# Q8BGK9 (Uncharacterized protein C3orf18 homolog), Mus musculus

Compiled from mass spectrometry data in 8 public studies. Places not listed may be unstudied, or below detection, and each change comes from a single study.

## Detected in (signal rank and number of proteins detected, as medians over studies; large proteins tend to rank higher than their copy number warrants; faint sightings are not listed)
• olfactory bulb  #1900 of 3600 (1 study)
• cortex  #2800 of 6700 (1 study)
• brown adipose tissue  #3600 of 6000 (2 studies, 3100 to 4100)
• cerebellum  #4000 of 6500 (2 studies, 3500 to 4400)
• brain  #5000 of 7400 (1 study)

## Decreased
• 24 h 2D culture of primary hepatocytes vs whole liver — primary hepatocytes isolated from liver of adult male C57BL/6NTac mice and 2D-cultured vs liver of adult male C57BL/6NTac mice — quantified only in Liver (n=8)